# NCU04600 Protein phosphatase 2C homolog 2 in Neurospora crassa [V5ILA6]

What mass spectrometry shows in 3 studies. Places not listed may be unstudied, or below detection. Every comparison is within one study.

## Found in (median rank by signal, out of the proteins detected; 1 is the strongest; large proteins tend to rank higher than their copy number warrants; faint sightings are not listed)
• conidia — no. 260 of 3600 (1 study)
• cultured cells — no. 350 of 3200 (2 studies, 300 to 400)
• mycelium — no. 650 of 3600 (1 study)